== Trypanosoma cruzi MOQ_006563 (leucine--tRNA ligase) [K2N4Q5] ==

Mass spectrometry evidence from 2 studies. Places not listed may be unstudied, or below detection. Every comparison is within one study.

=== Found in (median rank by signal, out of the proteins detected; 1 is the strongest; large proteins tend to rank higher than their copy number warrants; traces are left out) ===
  cultured cells | rank 1100 of 1900 (1 study)
  cultured cells | rank 1900 of 3200 (1 study)

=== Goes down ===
  Trypanosoma cruzi Sylvio X10 metacyclic trypomastigotes purified from culture vs Trypanosoma cruzi Sylvio X10 epimastigotes from axenic culture | metacyclic trypomastigotes vs epimastigotes | 2x (n=4)
  Trypanosoma cruzi Sylvio X10 amastigotes purified from infected H9-C2 cardiomyocyte cultures vs Trypanosoma cruzi Sylvio X10 epimastigotes from axenic culture | amastigotes vs epimastigotes | 2x (n=4)
  Trypanosoma cruzi Sylvio X10 cell culture-derived trypomastigotes from infected H9-C2 cardiomyocyte cultures vs Trypanosoma cruzi Sylvio X10 epimastigotes from axenic culture | cell-derived trypomastigotes vs epimastigotes | 1.6x (n=4)